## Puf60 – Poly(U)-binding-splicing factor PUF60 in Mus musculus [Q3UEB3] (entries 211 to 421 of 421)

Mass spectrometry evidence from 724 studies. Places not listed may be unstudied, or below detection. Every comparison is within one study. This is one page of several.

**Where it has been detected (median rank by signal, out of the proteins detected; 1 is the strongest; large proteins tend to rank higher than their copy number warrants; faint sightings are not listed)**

sublingual gland [#1200 of 3900 (1 study)]
thalamus [#1800 of 8800 (1 study)]
prefrontal cortex [#1400 of 5600 (4 studies, 1400 to 1700)]
proximal colon [#1500 of 5900 (1 study)]
hippocampal graft (Homo sapiens with Mus musculus) [#1700 of 7600 (1 study)]
back skin [#1200 of 3600 (1 study)]
3T3-L1 adipocytes [#1100 of 3000 (1 study)]
hippocampal CA pyramidal cell layer [#1200 of 3800 (1 study)]
bone marrow-derived macrophages [#1400 of 5100 (11 studies, middle half 1200 to 1500)]
diaphragm [#1500 of 6100 (1 study)]
splenic red pulp macrophages [#1600 of 6400 (1 study)]
synovial fluid cells [#1100 of 3100 (1 study)]
subcutaneous white adipose tissue [#1600 of 6100 (3 studies, 1400 to 3600)]
gonadal adipose tissue [#1600 of 6400 (1 study)]
peripheral nerve [#1100 of 2900 (1 study)]
gastric epithelial cells [#1300 of 4400 (1 study)]
preosteoclasts [#1500 of 5600 (1 study)]
colon crypt stem cells [#820 of 1600 (1 study)]
intestine [#1600 of 6000 (4 studies, 860 to 2500)]
kidney [#1600 of 5700 (21 studies, middle half 1300 to 2000)]
kidney tubules [#1600 of 6100 (2 studies)]
spinal cord macrophages [#1900 of 8400 (1 study)]
bone marrow neutrophils [#1400 of 4000 (3 studies, 980 to 1800)]
Hoxb8-derived macrophages [#1500 of 5100 (2 studies, 1500 to 1600)]
alveolar macrophages [#1400 of 4000 (1 study)]
metaphase II oocytes [#870 of 1600 (1 study)]
C2C12 myotubes [#1300 of 3700 (4 studies, 1000 to 1600)]
calvarial osteoblasts [#1500 of 4800 (1 study)]
colon [#1300 of 3700 (10 studies, middle half 1000 to 1400)]
brainstem [#1500 of 5000 (2 studies, 1000 to 2000)]
nucleus accumbens [#1600 of 5400 (1 study)]
gonadal white adipocytes [#1900 of 7600 (1 study)]
Paneth cells [#1500 of 4600 (1 study)]
epididymal white adipose tissue [#1600 of 5500 (4 studies, 1500 to 3300)]
cultured hippocampal neurons [#1500 of 4400 (1 study)]
bone marrow-derived dendritic cells [#1300 of 3200 (1 study)]
colon absorptive progenitor cells [#910 of 1600 (1 study)]
submandibular gland [#1400 of 3900 (1 study)]
Paneth cells (Mus musculus with Salmonella enterica) [#1500 of 4600 (1 study)]
EpH4 cells [#970 of 1800 (1 study)]
TtT/GF cells [#1000 of 2000 (1 study)]
GT1-7 cells [#1400 of 3700 (1 study)]
hypothalamus [#1800 of 6200 (6 studies, 1200 to 2400)]
cochlea [#830 of 1300 (1 study)]
glomerulus [#1700 of 5100 (4 studies, 1200 to 2200)]
brain [#1700 of 5300 (41 studies, middle half 1600 to 2000)]
forepaw [#1400 of 3500 (1 study)]
cecal submucosal edema [#1100 of 2100 (1 study)]
colon enterocytes [#920 of 1500 (1 study)]
pancreas [#2000 of 7400 (2 studies, 1700 to 2400)]
small intestine epithelium [#1600 of 4200 (2 studies, 1000 to 2100)]
immortalized bone marrow-derived macrophages [#1600 of 4400 (5 studies, 590 to 2000)]
pulmonary artery smooth muscle cells [#1100 of 2200 (1 study)]
spinal cord [#1400 of 3300 (5 studies, 1000 to 2100)]
muscle [#1500 of 3500 (2 studies, 1300 to 1600)]
liver-recruited macrophages [#1700 of 4600 (1 study)]
type II pneumocytes [#1000 of 1600 (1 study)]
frontal cortex [#1800 of 5400 (2 studies, 1800 to 1900)]
striatum [#1900 of 5700 (7 studies, 1400 to 2800)]
primary neurons [#2500 of 9200 (1 study)]
olfactory bulb [#1600 of 3600 (3 studies, 710 to 1600)]
thoracic aorta [#2300 of 7900 (1 study)]
liver [#1900 of 5200 (69 studies, middle half 1500 to 2300)]
granulosa cells [#1500 of 3200 (1 study)]
visceral adipose tissue [#2200 of 6300 (2 studies, 1300 to 3000)]
aorta [#1800 of 4400 (3 studies, 1800 to 2400)]
sciatic nerve [#2000 of 5500 (6 studies, 800 to 2100)]
nucleus pulposus [#1800 of 4300 (1 study)]
skin [#1500 of 2700 (3 studies, 1000 to 1900)]
hippocampus [#1900 of 4400 (33 studies, middle half 1500 to 2100)]
tendon [#1700 of 3600 (1 study)]
cecum [#1900 of 4200 (1 study)]
cerebral cortex [#2100 of 5000 (13 studies, middle half 1400 to 2400)]
prostate [#1700 of 3100 (2 studies, 1400 to 1900)]
cortex [#2000 of 4200 (3 studies, 1600 to 2400)]
Hoxb8-derived neutrophils [#1900 of 3900 (1 study)]
left ventricle [#2200 of 4900 (4 studies, 1600 to 2400)]
primary hepatocytes [#2200 of 4900 (2 studies, 1500 to 2900)]
subcutaneous adipose tissue [#2400 of 6200 (2 studies, 1700 to 3200)]
ventral tegmental area [#1800 of 3200 (1 study)]
cardiomyocytes [#2400 of 5800 (2 studies, 1400 to 3300)]
corpus callosum [#2300 of 5100 (2 studies, 2100 to 2400)]
brown adipose tissue [#2200 of 4700 (7 studies, 1800 to 2900)]
blood plasma [#1600 of 2400 (1 study)]
heart [#2200 of 4600 (21 studies, middle half 1700 to 2700)]
right ventricle [#2300 of 4900 (3 studies, 2200 to 2400)]
cortico-hippocampal neurons [#2100 of 3800 (1 study)]
soleus muscle [#2500 of 5000 (3 studies, 2300 to 3400)]
skeletal muscle [#2300 of 4200 (6 studies, 1600 to 3100)]
circle of Willis [#2300 of 4000 (1 study)]
heart left ventricle [#2500 of 4600 (4 studies, 1200 to 3000)]
muscle-tendon junction [#2200 of 3400 (1 study)]
left atrium [#2700 of 5300 (2 studies, 2400 to 3000)]
right atrium [#2800 of 5500 (2 studies, 2500 to 3200)]
mixed forebrain culture [#2200 of 3300 (1 study)]
blood myeloid cells [#3000 of 6000 (1 study)]
gastrocnemius muscle [#3000 of 4700 (2 studies, 2500 to 3500)]
quadriceps muscle [#3000 of 4700 (2 studies, 2500 to 3600)]

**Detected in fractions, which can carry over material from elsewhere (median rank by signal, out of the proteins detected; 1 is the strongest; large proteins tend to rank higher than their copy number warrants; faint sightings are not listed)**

liver, nucleus [#78 of 2800 (1 study)]
embryonic fibroblasts, chromatin gradient fraction 5 [#38 of 570 (1 study)]
brain, nucleus [#100 of 3100 (1 study)]
embryonic stem cells, nuclear extract [#130 of 3200 (2 studies, 100 to 150)]
liver, pericentric heterochromatin [#120 of 2100 (1 study)]
embryonic fibroblasts, chromatin gradient fraction 4 [#150 of 1900 (1 study)]
embryonic stem cells, chromatin [#230 of 3400 (6 studies, 220 to 850)]
embryonic fibroblasts, chromatin gradient fraction 2 [#180 of 1900 (1 study)]
early differentiated embryonic stem cells, chromatin [#260 of 4200 (1 study)]
forebrain excitatory neurons, nucleus [#190 of 2100 (1 study)]
pluripotent stem cells, chromatin [#310 of 5600 (1 study)]
epiblast stem cells, chromatin [#280 of 4000 (1 study)]
pancreas, soluble fraction [#350 of 4000 (1 study)]
brain, pericentric heterochromatin [#300 of 2800 (1 study)]
MC38 cells, culture medium [#240 of 1800 (1 study)]
embryonic stem cells, nucleus [#390 of 4200 (3 studies, 240 to 480)]
embryonic fibroblasts, chromatin gradient fraction 3 [#190 of 990 (1 study)]
bone marrow, cytoplasm [#590 of 7300 (1 study)]
cortical cultures, culture medium [#360 of 2500 (1 study)]
dental epithelium, nucleus [#330 of 2000 (1 study)]
stem cells, chromatin [#500 of 4300 (1 study)]
pachytene/diplotene/diakinesis spermatocytes, chromatin [#350 of 2000 (1 study)]
bone marrow, membranes [#720 of 8500 (1 study)]
cortical cultures, culture medium (Mus musculus with Human alphaherpesvirus 1) [#400 of 2600 (1 study)]
MH-S cells, extracellular vesicles [#540 of 4300 (1 study)]
frontal cortex, synaptosomes [#460 of 3000 (1 study)]
retina, membranes [#550 of 4200 (1 study)]
iKras PDAC cells, RNA-bound proteins (OOPS interface) [#410 of 2200 (1 study)]
C2C12 cells, cytoplasm [#810 of 6900 (1 study)]
hepatic stellate cells, membranes [#610 of 3900 (1 study)]
mesothelial cells, membranes [#810 of 6000 (1 study)]
embryonic stem cells, cytosol [#620 of 3300 (1 study)]
small intestinal epithelial cells, membranes [#880 of 6400 (1 study)]
retina outer nuclear layer, outer nuclear layer [#620 of 3200 (1 study)]
C2C12 cells, nucleus [#850 of 5800 (1 study)]
small intestinal epithelial cells, cytosol [#840 of 4900 (1 study)]
cancer-associated fibroblasts, culture medium [#730 of 3400 (1 study)]
brain endothelial cells, extracellular vesicles [#880 of 4900 (1 study)]
liver, extracellular matrix [#670 of 2800 (1 study)]
T-cell blasts, T-cell immunological synaptosomes [#800 of 3300 (1 study)]
gonadal white adipocytes, culture medium [#1200 of 6900 (1 study)]
liver, nuclear extract [#1100 of 6500 (1 study)]
astrocytes, culture medium [#900 of 3400 (1 study)]
T-cell blasts, exosomes [#860 of 3100 (1 study)]
pancreatic cancer cells, culture medium [#830 of 2800 (1 study)]
kidney, nuclear extract [#1300 of 7200 (1 study)]
hepatic stellate cells, cytosol [#880 of 3100 (1 study)]
J774 macrophages, light membranes [#890 of 3100 (1 study)]
lung, nuclear extract [#1500 of 7400 (1 study)]
liver, post-nuclear supernatant [#1100 of 3800 (1 study)]
cortical neuron soma, soma [#1500 of 5800 (1 study)]
brain microvessels, microvascular fragments [#2100 of 9100 (1 study)]
hippocampus, cytosol [#2100 of 7800 (1 study)]
cerebral cortex, cytosol [#2200 of 8200 (1 study)]

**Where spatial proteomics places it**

nucleus [RAW264.7 cells]
nucleus, non-chromatin [E14TG2a cells]

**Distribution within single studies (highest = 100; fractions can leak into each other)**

thymus 100, spleen 67
liver nucleus 100, brain nucleus 88, liver pericentric heterochromatin 53, brain pericentric heterochromatin 20
microglia 100, BV-2 cells 37, cultured microglia 32
small intestine 100, bone marrow 94, large intestine 88, kidney 85, down to skeletal muscle 44
fractions of neural stem cells: nucleus 100, whole 44, cytosol 37
fractions of 4T1 cells: large extracellular vesicles 100, 2800 g pellet 74, blebbisomes 61, small extracellular vesicles 48, down to motile vesicles 40

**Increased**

secreted proteins in concentrated culture supernatant of mouse 9091 pancreatic cancer cells | trametinib plus nintedanib (3 days) vs untreated | 2.8x (n=3)
secreted proteins in concentrated culture supernatant of mouse 9091 pancreatic cancer cells | trametinib plus nintedanib (7 days) vs untreated | 3.5x (n=3)
primary B cells from mouse lymph nodes | activated vs naive | 1.6x (n=3)
cochleae of male BALB/c mice vs cochleae of adult male BALB/c mice | neonatal vs normal-hearing adult | 2.2x (n=3)
isolated colonic epithelial cells of mice | Citrobacter rodentium infection (14 days) vs uninfected, in Dhps floxed mice | 2.7x (n=4)
kidney of adult mice | unilateral ureteral obstruction vs sham operation | 3.4x (n=5)
liver of C57BL/6N-background mice | Apc/Smad4 intestinal cancer cachexia vs wild-type littermates, males | 1.3x (n=2)
decellularized and ECM-enriched liver of C57BL/6 mice | MC38 liver metastases vs intact liver | 12x (n=4)
oocytes isolated from mouse ovaries | postnatal day 15 vs day 10 | 1.5x (n=6)
primary hepatocytes isolated from liver of adult male C57BL/6NTac mice and 2D-cultured vs liver of adult male C57BL/6NTac mice | 24 h 2D culture of primary hepatocytes vs whole liver | 1.6x (n=8)
phagosomes isolated from RAW264.7 mouse macrophages | IFN-γ activation vs resting | 2.8x (n=3)

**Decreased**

brain of C57BL/6J mice | 4 weeks vs 1 week of age | 1.6x (n=9)
cerebellum of adult mice | insulin glargine vs vehicle, in Atm knockout | 1.6x (n=3)
isolated colonic epithelial cells of mice | epithelial Dhps deletion vs floxed control, both infected with Citrobacter rodentium | 2.3x (n=3)
mouse HL-1 cardiomyocyte cells | hypoxia (10% O2) 48 h vs normoxia | 1.7x (n=3)
neutrophils differentiated from mouse Hoxb8 cells for 4 days vs mouse Hoxb8 cell-derived progenitors, before differentiation | day 4 neutrophils vs day 0 progenitors, control cells | 2.1x (n=3)
kidney of C57BL/6J mice | 4 weeks vs 1 week of age | 1.8x (n=10)
whole lenses of postnatal day 1 C57BL/6J mice vs whole lenses of embryonic day 15.5 C57BL/6J mice | postnatal day 1 vs embryonic day 15.5, wild type | 1.3x (n=3)
whole lenses of postnatal day 30 C57BL/6J mice vs whole lenses of postnatal day 1 C57BL/6J mice | postnatal day 30 vs postnatal day 1, wild type | 1.4x (n=3)
cultured primary mouse mast cells | IgE and IL-4 vs untreated | 1.6x (n=4)
mouse NIH-3T3 fibroblasts | valinomycin vs vehicle | 2.1x (n=3)
sorted male germ cells from mouse testis | zygotene vs leptotene spermatocytes | 1.8x (n=3)

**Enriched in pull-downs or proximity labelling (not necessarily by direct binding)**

brain tissue of wild-type and R6/2 Huntington's disease model mice, co-immunoprecipitation | anti-RBM5 mouse antibody pull-down vs no-antibody control, wild type | 4.5x (n=4)
brain tissue of wild-type and R6/2 Huntington's disease model mice, co-immunoprecipitation | anti-RBM5 rabbit antibody pull-down vs no-antibody control, wild type | 7.6x (n=4)
brain tissue of wild-type and R6/2 Huntington's disease model mice, co-immunoprecipitation | anti-RBM5 mouse antibody pull-down vs no-antibody control, R6/2 model | 5.2x (n=4)
RNA-bound peptides from brain cells of 12-week-old wild-type and R6/2 Huntington's disease model mice | UV cross-linked vs non-cross-linked, wild type | 63x (n=5)
RNA-bound peptides from brain cells of 12-week-old wild-type and R6/2 Huntington's disease model mice | UV cross-linked vs non-cross-linked, R6/2 model | 33x (n=5)
BiCAP GFP-trap pull-downs of FAM134B1-Venus fragment complexes from C2C12 myotubes | doxycycline-induced V2 complementation vs no doxycycline | 2.6x (n=4)
BioID streptavidin pull-downs from cultured mouse cortical neurons | MECP2 BioID pull-down vs luciferase BioID control | 2.2x (n=3)
streptavidin pull-downs of BirA*-fusion proximity labeling in mouse embryonic fibroblasts (MEFs) | BirA*-Roquin-1 pull-down vs BirA* alone | 3.2x (n=4)
streptavidin pull-downs of EdU-labelled DNA-bound proteins from murine polyomavirus-infected C57 mouse embryonic fibroblasts | EdU pulse-chase (2 h) vs DMSO control with 2 h chase | 4.1x (n=5)
nuclear extracts of mouse embryonic stem cells incubated with beads | Klf2 pull-down vs control pull-down | 2.8x (n=2, technical repeats)
ChIP pull-downs of crosslinked chromatin from mouse R1E embryonic stem cells | TRF2 ChIP vs IgG ChIP | 2.6x (n=4)
EU-RNA click-chemistry pull-downs from mouse embryonic stem cells | EU-labelled vs no-EU control, 0 h of NANOG degradation | 3.9x (n=3)
EU-RNA click-chemistry pull-downs from mouse embryonic stem cells | EU-labelled vs no-EU control, 2 h of NANOG degradation | 5.5x (n=3)
EU-RNA click-chemistry pull-downs from mouse embryonic stem cells | EU-labelled vs no-EU control, 6 h of NANOG degradation | 2.7x (n=3)
streptavidin pull-downs from mouse embryonic stem cells | mTurbo-RBM7 (10 min biotin) vs untagged cells (10 min biotin) | 4.3x (n=3)
pull-downs with avidin beads from mouse liver lysate | RACK2 pull-down vs beads without RACK2, both with 10 uM KIKIC peptide | 2.2x (n=2)
anti-pSer2-RNAPII immunoprecipitates from mouse embryonic fibroblasts vs anti-IgG control immunoprecipitates from mouse embryonic fibroblasts | pSer2-RNAPII pull-down vs IgG control | quantified only in pSer2-RNAPII IP (n=3)
nucleic acid affinity pull-downs from lysates of mouse RAW 264.7 macrophages | 5' triphosphate ssRNA vs 5' hydroxyl ssRNA | 12x (n=4)

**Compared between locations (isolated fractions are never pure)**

extracellular vesicles from mouse 4T1 breast cancer cells | MoVes vs large EVs | 2.8x lower (n=3)
Mus musculus | isolated brain endothelial cells vs full brain tissue | 2.1x higher (n=4)
Mus musculus | cerebellum vs frontal cortex | 1.8x higher (n=8)
Mus musculus | dentate gyrus granule cells vs CA pyramidal cells | 1.9x higher (n=2)
Mus musculus nuclear extract | lung vs liver, ZT7 | 1.6x lower (n=3)
mouse neural stem cells | nucleus vs whole cell input | 2.3x higher (n=4)
mouse neural stem cells | nucleus vs cytosol | 2.7x higher (n=4)
Mus musculus | outer nuclear layer vs photoreceptor segments, in control mice | 5.4x higher (n=6)
Mus musculus T-cell blasts | TIS vs parental cell lysate | 3.2x lower (n=3)
Mus musculus T-cell blasts | exosomes vs parental cell lysate | 3.6x lower (n=3)

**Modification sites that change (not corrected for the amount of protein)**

S466 phosphorylation (Q3UEB3): hippocampus of adult male C57BL/6N mice | pilocarpine-induced status epilepticus vs mock treatment, both 4 h after, diazepam given to both | 1.9x higher (n=4)